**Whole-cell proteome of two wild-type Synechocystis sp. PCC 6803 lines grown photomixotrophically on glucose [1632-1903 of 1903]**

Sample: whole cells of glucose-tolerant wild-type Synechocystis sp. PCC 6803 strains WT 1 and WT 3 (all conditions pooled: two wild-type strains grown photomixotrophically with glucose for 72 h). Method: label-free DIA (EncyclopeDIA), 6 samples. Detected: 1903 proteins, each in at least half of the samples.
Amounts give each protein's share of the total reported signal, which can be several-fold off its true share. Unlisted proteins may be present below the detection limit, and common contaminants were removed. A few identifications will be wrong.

D-alanyl-D-alanine carboxypeptidase (dacB) [P74032]: 7.3 ppm; PatA subfamily (slr1041) [P73005]: 7.3 ppm; Sll1956 protein (sll1956) [P73813]: 7.2 ppm; Periplasmic binding protein of ABC transporter for natural amino acids (natB) [Q55387]: 7.2 ppm; Light-independent protochlorophyllide reductase subunit N (chlN) [P28372]: 7.2 ppm; Mannosyltransferase B (mtfB) [P74013]: 7.2 ppm; Endonuclease III (nth) [P73715]: 7.1 ppm; Slr1425 protein (slr1425) [P74530]: 7 ppm; Ssl8008 protein (ssl8008) [Q6ZE84]: 7 ppm; Recombination protein RecR (recR) [P74533]: 6.9 ppm; Slr1664 protein (slr1664) [P74666]: 6.9 ppm; Slr0666 protein (slr0666) [P74583]: 6.8 ppm; Sll0994 protein (sll0994) [P73131]: 6.8 ppm; L-amino acid dehydrogenase (slr0782) [Q55629]: 6.8 ppm; Sll0703 protein (sll0703) [P72678]: 6.8 ppm; tRNA uridine 5-carboxymethylaminomethyl modification enzyme MnmG (mnmG) [Q55694]: 6.7 ppm; sucrose-phosphate phosphatase (slr0953) [P74325]: 6.7 ppm; Sll1396 protein (sll1396) [P72619]: 6.6 ppm; Cation-transporting ATPase E1-E2 ATPase (slr1950) [P74512]: 6.6 ppm; Sll0752 protein (sll0752) [Q55627]: 6.6 ppm.
Phosphopantetheine adenylyltransferase (coaD) [Q55435]: 6.5 ppm; OppB in a binding protein-dependent transport system (sll0312) [Q55652]: 6.5 ppm; Slr2078 protein (slr2078) [P73381]: 6.5 ppm; D-alanyl-D-alanine carboxypeptidase (slr1924) [P74474]: 6.5 ppm; Slr0770 protein (slr0770) [Q55605]: 6.4 ppm; Chaperone protein DnaJ 2 (dnaJ2) [P73097]: 6.4 ppm; Cas10/Cmr2 second palm domain-containing protein (sll7067) [Q6ZED1]: 6.4 ppm; ABC transporter (slr0615) [Q55856]: 6.4 ppm; Uncharacterized protein slr1417 (slr1417) [P72731]: 6.3 ppm; Putative zinc metalloprotease sll0528 (sll0528) [Q55518]: 6.3 ppm; Cell division response regulator DivK (divK) [P73078]: 6.3 ppm; Regulatory protein CysR homolog (cysR) [Q55854]: 6.3 ppm; Slr0211 protein (slr0211) [Q55784]: 6.3 ppm; Sll0376 protein (sll0376) [Q55751]: 6.2 ppm; Sll0034 protein (sll0034) [Q55454]: 6.2 ppm; Ribosomal RNA small subunit methyltransferase A (rsmA) [P72666]: 6.2 ppm; Uncharacterized protein (sll8012) [Q6ZE80]: 6.2 ppm; Slr0617 protein (slr0617) [Q55858]: 6.2 ppm; Sll0742 protein (sll0742) [Q55991]: 6.1 ppm; WYL domain-containing protein (sll7078) [Q6ZEC0]: 6.1 ppm.
Hydrogenase isoenzymes formation protein HypD (hypD) [P72620]: 6.1 ppm; Nitrogen assimilation regulatory protein (slr1529) [P74210]: 6.1 ppm; Xylose repressor (xylR) [Q55536]: 6.1 ppm; Slr1070 protein (slr1070) [P72906]: 6 ppm; Sll0488 protein (sll0488) [Q55817]: 6 ppm; Slr1258 protein (slr1258) [P73798]: 6 ppm; Osmoprotective compounds uptake ATP-binding protein GgtA (ggtA) [Q79EE4]: 6 ppm; Sll0995 protein (sll0995) [P73130]: 6 ppm; Sll8002 protein (sll8002) [Q6ZE90]: 5.9 ppm; Sll1318 protein (sll1318) [P72733]: 5.8 ppm; Slr1998 protein (slr1998) [P73829]: 5.7 ppm; Sll1507 protein (sll1507) [P72989]: 5.7 ppm; Sll0281 protein (sll0281) [Q55916]: 5.7 ppm; Slr0734 protein (slr0734) [P72682]: 5.7 ppm; Slr6101 protein (slr6101) [Q6YRQ3]: 5.6 ppm; Protein translocase subunit SecF (secF) [Q55611]: 5.6 ppm; Slr1687 protein (slr1687) [P74284]: 5.6 ppm; ATP-dependent proteinase BsgA (sll0195) [Q55701]: 5.5 ppm; Sll0162 protein (sll0162) [Q55564]: 5.5 ppm; Sll0761 protein (sll0761) [Q55617]: 5.5 ppm.
Slr2030 protein (slr2030) [P73255]: 5.4 ppm; OmpR subfamily (slr1584) [P74626]: 5.4 ppm; uroporphyrinogen-III C-methyltransferase (hemD) [Q55562]: 5.4 ppm; Regulatory components of sensory transduction system (sll1624) [P73724]: 5.4 ppm; Ribosomal RNA small subunit methyltransferase H (rsmH) [P73460]: 5.4 ppm; Sll0913 protein (sll0913) [P74316]: 5.3 ppm; Glutaminase (glsA) [P73903]: 5.3 ppm; Sll1515 protein (sll1515) [P72975]: 5.2 ppm; Sll0565 protein (sll0565) [P74742]: 5.2 ppm; Slr1670 protein (slr1670) [P74259]: 5.2 ppm; Histidinol dehydrogenase homolog (slr0682) [P72946]: 5.1 ppm; Potassium channel (sll0993) [P73132]: 5.1 ppm; 3-chlorobenzoate-3,4-dioxygenase (cbaB) [P74141]: 5.1 ppm; Nuclease SbcCD subunit D (sbcD) [Q55661]: 5.1 ppm; UDP-N-acetylenolpyruvoylglucosamine reductase (murB) [P74529]: 5.1 ppm; Regulatory components of sensory transduction system (slr1305) [P72843]: 5.1 ppm; Slr1495 protein (slr1495) [P72618]: 5.1 ppm; histidine kinase (ETR1) [P73363]: 5 ppm; Sll0586 protein (sll0586) [Q55864]: 5 ppm; sn-1 stearoyl-lipid 9-desaturase (desC) [Q55406]: 4.9 ppm.
Probable nicotinate-nucleotide pyrophosphorylase [carboxylating] (nadC) [P74301]: 4.9 ppm; Slr1815 protein (slr1815) [P73700]: 4.9 ppm; Sll7028 protein (sll7028) [Q6ZEH0]: 4.8 ppm; Zeaxanthin glucosyl transferase (crtX) [P72650]: 4.8 ppm; Sll1752 protein (sll1752) [P73054]: 4.8 ppm; Sll1473 protein (sll1473) [P74623]: 4.8 ppm; Slr1690 protein (slr1690) [P74291]: 4.8 ppm; Sll0325 protein (sll0325) [Q55634]: 4.8 ppm; Slr0950 protein (slr0950) [P74319]: 4.8 ppm; Uncharacterized WD repeat-containing protein sll1491 (sll1491) [P74598]: 4.8 ppm; Uncharacterized protein slr1819 (slr1819) [P73709]: 4.8 ppm; Cation or drug efflux system protein (sll0142) [P74461]: 4.7 ppm; Slr1811 protein (slr1811) [P73696]: 4.7 ppm; Sll1268 protein (sll1268) [P73549]: 4.6 ppm; Sll1274 protein (sll1274) [P73536]: 4.6 ppm; LlaI.2 protein (llaI.2) [P72665]: 4.6 ppm; Sll1924 protein (sll1924) [P73234]: 4.6 ppm; Creatinine amidohydrolase (slr0596) [P74740]: 4.5 ppm; Fluorescence recovery protein (frp) [P74103]: 4.5 ppm; DNA repair protein RadA (radA) [P74391]: 4.5 ppm.
ABC transporter (slr1113) [P72626]: 4.5 ppm; Slr0377 protein (slr0377) [Q55591]: 4.5 ppm; Ap-4-A phosphorylase II (sll0509) [Q55478]: 4.5 ppm; Slr1485 protein (slr1485) [P72606]: 4.4 ppm; Uncharacterized protein slr0104 (slr0104) [P54371]: 4.4 ppm; Slr1394 protein (slr1394) [P73185]: 4.4 ppm; Slr1692 protein (slr1692) [P74293]: 4.4 ppm; Dihydropteroate synthase (folP) [P73248]: 4.4 ppm; Sll1251 protein (sll1251) [P74084]: 4.4 ppm; Uncharacterized protein (sll7043) [Q6ZEF5]: 4.3 ppm; Protein sll1483 (sll1483) [P74615]: 4.3 ppm; histidine kinase (sphS) [Q55586]: 4.3 ppm; Sll1950 protein (sll1950) [P73818]: 4.3 ppm; Ssr1853 protein (ssr1853) [P72639]: 4.3 ppm; Slr1959 protein (slr1959) [P74097]: 4.3 ppm; histidine kinase (sll1124) [P73337]: 4.3 ppm; Ferredoxin (petF) [P74159]: 4.2 ppm; Cryptochrome DASH (cry) [P77967]: 4.1 ppm; Slr0351 protein (slr0351) [Q57456]: 4.1 ppm; Glycolate oxidase iron-sulfur subunit (glcF) [P73119]: 4.1 ppm.
Sll1660 protein (sll1660) [P72810]: 4.1 ppm; Slr0845 protein (slr0845) [Q55430]: 4.1 ppm; Slr0607 protein (slr0607) [P74754]: 4 ppm; Cobalt-precorrin-8 methylmutase (cbiC) [P74304]: 4 ppm; ABC transporter (sll1276) [P73533]: 4 ppm; Slr0060 protein (slr0060) [Q55151]: 3.9 ppm; Single-stranded-DNA-specific exonuclease RecJ (recJ) [P73518]: 3.9 ppm; CRISPR-associated protein Csx3 (slr7080) [Q6ZEB8]: 3.8 ppm; Sll0498 protein (sll0498) [Q55491]: 3.8 ppm; Sll1004 protein (sll1004) [P73024]: 3.8 ppm; Penicillin-binding protein 1B (mrcB) [P73218]: 3.8 ppm; Circadian input-output histidine kinase CikA (sll1228) [P74015]: 3.8 ppm; ATP-dependent DNA helicase RecG (recG) [Q55681]: 3.7 ppm; Leukotoxin LtA (sll0721) [P74649]: 3.7 ppm; Penicillin-binding protein 1B (mrcA) [P74216]: 3.7 ppm; Adenylate cyclase (cyaA) [P73823]: 3.7 ppm; Slr1767 protein (slr1767) [P73045]: 3.7 ppm; Slr0829 protein (slr0829) [Q55414]: 3.7 ppm; Sll1084 protein (sll1084) [P73260]: 3.6 ppm; Slr2103 protein (slr2103) [P73931]: 3.6 ppm.
Slr0487 protein (slr0487) [Q55178]: 3.6 ppm; Sll0547 protein (sll0547) [Q55396]: 3.5 ppm; Slr0482 protein (slr0482) [Q55175]: 3.5 ppm; histidine kinase (sll0790) [Q55941]: 3.5 ppm; Sll0815 protein (sll0815) [P74042]: 3.5 ppm; Sll1163 protein (sll1163) [P73772]: 3.5 ppm; Ycf22 protein (ycf22) [P73029]: 3.5 ppm; Uncharacterized WD repeat-containing protein slr0143 (slr0143) [P74442]: 3.4 ppm; Processing protease (sll2008) [P73670]: 3.4 ppm; Slr1699 protein (slr1699) [P73194]: 3.4 ppm; Slr1056 protein (slr1056) [P73021]: 3.4 ppm; Sll0192 protein (sll0192) [Q55704]: 3.3 ppm; Sll1921 protein (sll1921) [P73240]: 3.3 ppm; Carboxyl-terminal-processing protease (ctpA) [Q55669]: 3.3 ppm; 5-amino-6-(D-ribitylamino)uracil--L-tyrosine 4-hydroxyphenyl transferase (cofH) [P72811]: 3.3 ppm; Phosphate acetyltransferase (pta) [P73662]: 3.3 ppm; Putative serine protease HtrA (htrA) [P73354]: 3.3 ppm; Slr6051 protein (slr6051) [Q6YRV3]: 3.2 ppm; Uncharacterized protein (slr5127) [Q6ZEK3]: 3.2 ppm; Exodeoxyribonuclease III (xthA) [P74492]: 3.2 ppm.
Sll1939 protein (sll1939) [P73081]: 3.1 ppm; Slr1575 protein (slr1575) [P74608]: 3.1 ppm; Slr0317 protein (slr0317) [Q55924]: 3.1 ppm; Slr1117 protein (slr1117) [P72630]: 3 ppm; Methionine aminopeptidase A (slr0918) [P53579]: 3 ppm; Slr1095 protein (slr1095) [P72739]: 3 ppm; Slr2016 protein (slr2016) [P73236]: 3 ppm; 2-C-methyl-D-erythritol 4-phosphate cytidylyltransferase (ispD) [P74323]: 3 ppm; Sll1217 protein (sll1217) [P74030]: 2.9 ppm; Protein Smf (smf) [P73345]: 2.9 ppm; Chromosomal replication initiator protein DnaA (dnaA) [P49995]: 2.8 ppm; Slr2080 protein (slr2080) [P73905]: 2.8 ppm; Molybdenum cofactor biosynthesis bifunctional protein (moaC/mobA) [Q55370]: 2.8 ppm; Sll0449 protein (sll0449) [P74679]: 2.8 ppm; Sll0482 protein (sll0482) [Q55826]: 2.7 ppm; Slr0217 protein (slr0217) [Q55686]: 2.7 ppm; Sll1439 protein (sll1439) [P74213]: 2.7 ppm; Sll1477 protein (sll1477) [P74619]: 2.7 ppm; Sll0157 protein (sll0157) [Q55571]: 2.7 ppm; histidine kinase (sll1229) [P74014]: 2.6 ppm.
3-methyl-2-oxobutanoate hydroxymethyltransferase (panB) [P52997]: 2.6 ppm; Putative ABC transporter ATP-binding protein sll0385 (sll0385) [Q55740]: 2.6 ppm; Slr1376 protein (slr1376) [P73156]: 2.6 ppm; Slr0320 protein (slr0320) [Q55524]: 2.6 ppm; Holliday junction branch migration complex subunit RuvA (ruvA) [P73554]: 2.5 ppm; tRNA (guanine(46)-N(7))-methyltransferase (cbiE) [Q55879]: 2.5 ppm; (R)-citramalate synthase (cimA) [P74269]: 2.5 ppm; Circadian input-output histidine kinase CikA (sll1905) [P73828]: 2.4 ppm; Slr1028 protein (slr1028) [P73139]: 2.4 ppm; Slr1032 protein (slr1032) [P73142]: 2.4 ppm; histidine kinase (slr0640) [Q55718]: 2.4 ppm; Uncharacterized protein slr1298 (slr1298) [P72831]: 2.4 ppm; Sll1531 protein (sll1531) [P74356]: 2.4 ppm; Periplasmic binding protein component of an ABC type zinc uptake transporter (zntC) [P73085]: 2.3 ppm; Putative glutamine amidotransferase slr0199 (slr0199) [P54004]: 2.3 ppm; Slr1429 protein (slr1429) [P74538]: 2.3 ppm; Slr5023 protein (slr5023) [Q6ZEV7]: 2.3 ppm; Sll0406 protein (sll0406) [Q55122]: 2.3 ppm; Slr6042 protein (slr6042) [Q6YRW2]: 2.3 ppm; Ssl2138 protein (ssl2138) [P74244]: 2.3 ppm.
Slr1343 protein (slr1343) [P74080]: 2.3 ppm; Slr6047 protein (slr6047) [Q6YRV7]: 2.2 ppm; Putative diflavin flavoprotein A 2 (dfa2) [P72723]: 2.2 ppm; Slr0755 protein (slr0755) [P74640]: 2.2 ppm; Slr1478 protein (slr1478) [P74166]: 2.1 ppm; Zinc-transporting ATPase (ziaA) [Q59998]: 2.1 ppm; Slr0418 protein (slr0418) [Q55739]: 2.1 ppm; Probable dual-specificity RNA methyltransferase RlmN (rlmN) [Q55880]: 2.1 ppm; Cobyrinate a,c-diamide synthase (cbiA) [P73002]: 2 ppm; Urease accessory protein UreD (ureD) [P73047]: 2 ppm; Slr1929 protein (slr1929) [P74481]: 2 ppm; Slr1257 protein (slr1257) [P73797]: 2 ppm; Slr0937 protein (slr0937) [P74302]: 1.9 ppm; RNA polymerase sigma-E factor (rpoE) [P73744]: 1.9 ppm; Putative serine protease HhoB (hhoB) [P73940]: 1.9 ppm; Pyridoxal phosphate homeostasis protein (slr0556) [P52056]: 1.8 ppm; Putative cytochrome P450 120 (cyp120) [Q59990]: 1.8 ppm; Slr1869 protein (slr1869) [P73621]: 1.8 ppm; Uncharacterized protein (sll5128) [Q6ZEK2]: 1.8 ppm; Na(+)/H(+) antiporter NhaS5 (nhaS5) [Q55736]: 1.7 ppm.
Slr6058 protein (slr6058) [Q6YRU6]: 1.7 ppm; ABC transporter (sll1725) [P73400]: 1.7 ppm; Replicative DNA helicase DnaB (dnaB) [Q55418]: 1.7 ppm; Sll0350 protein (sll0350) [Q55580]: 1.6 ppm; Slr7023 protein (slr7023) [Q6ZEH5]: 1.6 ppm; Sulfate-binding protein (sbpA) [Q01903]: 1.6 ppm; Sll1516 protein (sll1516) [P72974]: 1.6 ppm; DNA 3'-5' helicase (sll1121) [P73339]: 1.5 ppm; Slr1930 protein (slr1930) [P74482]: 1.5 ppm; DNA-directed DNA polymerase (dnaX) [P73507]: 1.5 ppm; RuBisCO chaperone RbcX (rbcX) [Q55670]: 1.4 ppm; Slr1533 protein (slr1533) [P74219]: 1.4 ppm; Slr1681 protein (slr1681) [P74276]: 1.4 ppm; isochorismate synthase (entC) [P74053]: 1.4 ppm; ABC transporter (slr0544) [Q55490]: 1.4 ppm; Sensor histidine kinase Hik34 (hik34) [P74199]: 1.3 ppm; Slr1888 protein (slr1888) [P73661]: 1.3 ppm; Sll0909 protein (sll0909) [P74322]: 1.3 ppm; Slr0816 protein (slr0816) [P74049]: 1.3 ppm; Biotin [acetyl-CoA-carboxylase] ligase (birA) [P72816]: 1.3 ppm.
Uncharacterized protein slr0270 (slr0270) [P73889]: 1.2 ppm; Sll0284 protein (sll0284) [Q55912]: 1.2 ppm; Slr1920 protein (slr1920) [P73122]: 1.2 ppm; Sll0243 protein (sll0243) [P73895]: 1.1 ppm; Cation-transporting ATPase E1-E2 ATPase (slr0822) [P74062]: 1.1 ppm; Circadian input-output histidine kinase CikA (sll5060) [Q6ZES0]: 1.1 ppm; Circadian input-output histidine kinase CikA (slr2098) [P73926]: 1.1 ppm; Slr1799 protein (slr1799) [P72813]: 1.1 ppm; PleD gene product (slr1657) [P74658]: 1.1 ppm; Glycerol kinase (glpK) [P74260]: 1 ppm; ABC transporter (slr1901) [P73329]: 1 ppm; Sll1946 protein (sll1946) [P73065]: 1 ppm; Slr1583 protein (slr1583) [P74621]: 0.98 ppm; Slr1809 protein (slr1809) [P73692]: 0.93 ppm; Serine/threonine protein kinase (slr0152) [P74451]: 0.86 ppm; Slr1906 protein (slr1906) [P73101]: 0.84 ppm; Slr1306 protein (slr1306) [P72844]: 0.78 ppm; tRNA-specific 2-thiouridylase MnmA (mnmA) [P73755]: 0.78 ppm; Sll1280 protein (sll1280) [P73529]: 0.69 ppm; Beta-lactamase (blaOXA-3) [Q55926]: 0.69 ppm.
Sll0983 protein (sll0983) [P73151]: 0.57 ppm; Slr0975 protein (slr0975) [P72875]: 0.56 ppm; Slr1403 protein (slr1403) [P73590]: 0.53 ppm; Mercuric reductase (merA) [P73059]: 0.53 ppm; Slr1968 protein (slr1968) [P74108]: 0.49 ppm; Site-specific DNA-methyltransferase (adenine-specific) (mbpA) [P73682]: 0.43 ppm; Uncharacterized protein slr1608 (slr1608) [P73001]: 0.39 ppm; Slr1747 protein (slr1747) [P73738]: 0.31 ppm; Precorrin methylase (cbiF) [P72694]: 0.28 ppm; Ssr0657 protein (ssr0657) [P74434]: 0.18 ppm; Sll1037 protein (sll1037) [P72750]: 0.13 ppm; Probable endolytic peptidoglycan transglycosylase RlpA (rlpA) [Q55752]: 0.12 ppm.